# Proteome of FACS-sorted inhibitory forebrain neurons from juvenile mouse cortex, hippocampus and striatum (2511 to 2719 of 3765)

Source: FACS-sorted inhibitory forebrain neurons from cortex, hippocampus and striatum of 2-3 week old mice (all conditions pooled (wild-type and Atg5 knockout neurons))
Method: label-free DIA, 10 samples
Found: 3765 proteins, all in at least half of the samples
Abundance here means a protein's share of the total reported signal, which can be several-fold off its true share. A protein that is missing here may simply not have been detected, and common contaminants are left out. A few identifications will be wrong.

| Rank | Gene | Share (ppm) |
| --- | --- | --- |
| 2511 | Fxr1 | 20 |
| 2512 | Pdk3 | 20 |
| 2513 | Ppp5c | 20 |
| 2514 | Bud31 | 20 |
| 2515 | Rab4b | 20 |
| 2516 | Rps19bp1 | 20 |
| 2517 | Slc8a1 | 20 |
| 2518 | Zhx2 | 20 |
| 2519 | Msra | 20 |
| 2520 | Jmjd1c | 20 |
| 2521 | Anapc2 | 20 |
| 2522 | Tbc1d10b | 20 |
| 2523 | Rfc1 | 20 |
| 2524 | Me3 | 20 |
| 2525 | Ube2q1 | 20 |
| 2526 | Sptlc1 | 20 |
| 2527 | Ep400 | 20 |
| 2528 | Taf6 | 20 |
| 2529 | Ctnnb1 | 20 |
| 2530 | Ndufa6 | 20 |
| 2531 | Gosr2 | 20 |
| 2532 | Pygm | 20 |
| 2533 | Spen | 20 |
| 2534 | Me2 | 20 |
| 2535 | Wdr13 | 20 |
| 2536 | Stim1 | 20 |
| 2537 | Prkce | 20 |
| 2538 | Lactb2 | 20 |
| 2539 | Sh3gl1 | 20 |
| 2540 | Dtd1 | 20 |
| 2541 | Ppp6c | 20 |
| 2542 | Abcb7 | 20 |
| 2543 | Kif21a | 20 |
| 2544 | Sorbs2 | 20 |
| 2545 | Dhrs7 | 20 |
| 2546 | Gtpbp1 | 20 |
| 2547 | Ift22 | 20 |
| 2548 | Gnl3l | 19 |
| 2549 | Cdc42bpa/Cdc42bpb | 19 |
| 2550 | Tbc1d23 | 19 |
| 2551 | Dtymk | 19 |
| 2552 | Golm2 | 19 |
| 2553 | Osbpl8 | 19 |
| 2554 | Avl9 | 19 |
| 2555 | Zc3hc1 | 19 |
| 2556 | Kif5a | 19 |
| 2557 | Casc3 | 19 |
| 2558 | Dap3 | 19 |
| 2559 | Actn2 | 19 |
| 2560 | Maob | 19 |
| 2561 | Wdr7 | 19 |
| 2562 | Cd47 | 19 |
| 2563 | Clptm1 | 19 |
| 2564 | Ttc1 | 19 |
| 2565 | Srcin1 | 19 |
| 2566 | Rpf2 | 19 |
| 2567 | Rab3gap1 | 19 |
| 2568 | Cpne1 | 19 |
| 2569 | Coa7 | 19 |
| 2570 | Nek9 | 19 |
| 2571 | Pkn2 | 19 |
| 2572 | Ctdspl2 | 19 |
| 2573 | Mrps15 | 19 |
| 2574 | Commd7 | 19 |
| 2575 | Pum2 | 19 |
| 2576 | Ocrl | 19 |
| 2577 | Hmgcs2 | 19 |
| 2578 | Jup | 19 |
| 2579 | Pdcl3 | 19 |
| 2580 | Cntn1 | 19 |
| 2581 | Exoc8 | 19 |
| 2582 | Rab24 | 19 |
| 2583 | Surf6 | 19 |
| 2584 | Rabl6 | 19 |
| 2585 | Usp15 | 19 |
| 2586 | Pitrm1 | 19 |
| 2587 | Tbc1d5 | 19 |
| 2588 | Mdc1 | 19 |
| 2589 | Pacs2 | 19 |
| 2590 | Klc2 | 19 |
| 2591 | Aspa | 19 |
| 2592 | Stxbp5 | 19 |
| 2593 | Msantd2 | 19 |
| 2594 | Dctn6 | 18 |
| 2595 | Ehmt1 | 18 |
| 2596 | Sbf1 | 18 |
| 2597 | App | 18 |
| 2598 | Gfm1 | 18 |
| 2599 | Gmeb2 | 18 |
| 2600 | Gfpt1 | 18 |
| 2601 | Was | 18 |
| 2602 | Commd1 | 18 |
| 2603 | Ubl5 | 18 |
| 2604 | Baiap2 | 18 |
| 2605 | Pcbp4 | 18 |
| 2606 | Gak | 18 |
| 2607 | Cyc1 | 18 |
| 2608 | Naa30 | 18 |
| 2609 | Cbr3 | 18 |
| 2610 | Arid4b | 18 |
| 2611 | Setd2 | 18 |
| 2612 | Akap8l | 18 |
| 2613 | Rabggtb | 18 |
| 2614 | Scamp3 | 18 |
| 2615 | Fermt2 | 18 |
| 2616 | Tor1aip1 | 18 |
| 2617 | Pou3f1/Pou3f2/Pou3f3 | 18 |
| 2618 | Bag5 | 18 |
| 2619 | Phf20l1 | 18 |
| 2620 | Tbl2 | 18 |
| 2621 | Add3 | 18 |
| 2622 | Gipc1 | 18 |
| 2623 | Rilpl1 | 18 |
| 2624 | Inpp1 | 18 |
| 2625 | Mon2 | 18 |
| 2626 | Ahi1 | 18 |
| 2627 | Sap30bp | 18 |
| 2628 | Islr2 | 18 |
| 2629 | Robo2 | 18 |
| 2630 | Pola1 | 18 |
| 2631 | Ecpas | 18 |
| 2632 | Eea1 | 18 |
| 2633 | Cbx6 | 18 |
| 2634 | Tssc4 | 18 |
| 2635 | Flot2 | 18 |
| 2636 | Elp4 | 18 |
| 2637 | Hk3 | 17 |
| 2638 | Actr8 | 17 |
| 2639 | Map4k5 | 17 |
| 2640 | Osbpl11 | 17 |
| 2641 | Trim25 | 17 |
| 2642 | Hectd3 | 17 |
| 2643 | Abi3 | 17 |
| 2644 | Rbpj | 17 |
| 2645 | Fmnl2 | 17 |
| 2646 | Kif3a | 17 |
| 2647 | Exoc6b | 17 |
| 2648 | Arhgap17 | 17 |
| 2649 | Psmb9 | 17 |
| 2650 | Bcat1 | 17 |
| 2651 | Mcm3ap | 17 |
| 2652 | Znf830 | 17 |
| 2653 | Trim24 | 17 |
| 2654 | Hip1r | 17 |
| 2655 | Stau2 | 17 |
| 2656 | Alkbh5 | 17 |
| 2657 | Stard3nl | 17 |
| 2658 | Clpp | 17 |
| 2659 | Mrpl28 | 17 |
| 2660 | Mical1 | 17 |
| 2661 | Sun1 | 17 |
| 2662 | Cnot9 | 17 |
| 2663 | Lars2 | 17 |
| 2664 | Slc25a10 | 17 |
| 2665 | Xrn1 | 17 |
| 2666 | Srp9 | 17 |
| 2667 | Anapc7 | 17 |
| 2668 | Atg2b | 17 |
| 2669 | Znf462 | 17 |
| 2670 | Cog7 | 17 |
| 2671 | Mettl16 | 17 |
| 2672 | Fmnl3 | 17 |
| 2673 | Parg | 17 |
| 2674 | Mcat | 17 |
| 2675 | Wdr44 | 17 |
| 2676 | Lactb | 17 |
| 2677 | Mrpl4 | 17 |
| 2678 | Eed | 17 |
| 2679 | Rad50 | 16 |
| 2680 | Cd180 | 16 |
| 2681 | Rptor | 16 |
| 2682 | Isca1 | 16 |
| 2683 | Mmtag2 | 16 |
| 2684 | Tnpo3 | 16 |
| 2685 | Mrpl24 | 16 |
| 2686 | Lyar | 16 |
| 2687 | Hells | 16 |
| 2688 | Pecr | 16 |
| 2689 | Sparcl1 | 16 |
| 2690 | Slc8a2 | 16 |
| 2691 | Gria2 | 16 |
| 2692 | Emc4 | 16 |
| 2693 | Shroom2 | 16 |
| 2694 | Pnpt1 | 16 |
| 2695 | Mia2 | 16 |
| 2696 | Vcpip1 | 16 |
| 2697 | Itgav | 16 |
| 2698 | Ecsit | 16 |
| 2699 | Tars2 | 16 |
| 2700 | Calb1 | 16 |
| 2701 | Nherf1 | 16 |
| 2702 | Maged1 | 16 |
| 2703 | Nkap | 16 |
| 2704 | Brpf1 | 16 |
| 2705 | Tra2a | 16 |
| 2706 | Rrp12 | 16 |
| 2707 | Cog3 | 16 |
| 2708 | Dnajc17 | 16 |
| 2709 | Pitpnm1 | 16 |
| 2710 | Plekha1 | 16 |
| 2711 | Acsf3 | 16 |
| 2712 | Foxg1 | 16 |
| 2713 | Fahd2a | 16 |
| 2714 | Bri3bp | 16 |
| 2715 | Usp24 | 16 |
| 2716 | Rock2 | 16 |
| 2717 | Ankrd44 | 16 |
| 2718 | Prex1 | 16 |
| 2719 | Fto | 16 |